# HDOD domain-containing protein (PA0356) in Pseudomonas aeruginosa [Q9I6D7]

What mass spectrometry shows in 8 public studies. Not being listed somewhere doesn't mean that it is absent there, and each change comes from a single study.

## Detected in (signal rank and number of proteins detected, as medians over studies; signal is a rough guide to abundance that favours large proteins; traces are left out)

• cultured cells (Pseudomonas aeruginosa with Pseudomonas phage phiKZ) — #1600 of 3300 (1 study)
• cultured cells — #1700 of 3300 (5 studies, 950 to 2900)
• cultured cells (Pseudomonas aeruginosa with Pseudomonas phage WCHPA-P1) — #2200 of 3400 (1 study)

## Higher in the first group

• oxaborole-resistant mutant 7 vs wild type [Pseudomonas aeruginosa cultured in LB medium to early stationary phase]: 1.5× (n=4)
• oxaborole-resistant mutant 11 vs wild type [Pseudomonas aeruginosa cultured in LB medium to early stationary phase]: 1.7× (n=4)

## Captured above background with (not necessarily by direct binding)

• heme probe IW39 vs DMSO, cells grown in LB medium [probe-labelled, biotin-enriched proteins from Pseudomonas aeruginosa PAO1 cells]: 6.5× (n=4)
• heme probe IW39 vs DMSO, cells grown in minimal medium [probe-labelled, biotin-enriched proteins from Pseudomonas aeruginosa PAO1 cells]: 4.7× (n=4)
• heme probe IW02 vs DMSO [probe-labelled, biotin-enriched proteins from Pseudomonas aeruginosa PAO1 cells]: 4.1× (n=4)
• heme probe IW28 vs DMSO [probe-labelled, biotin-enriched proteins from Pseudomonas aeruginosa PAO1 cells]: 2.8× (n=4)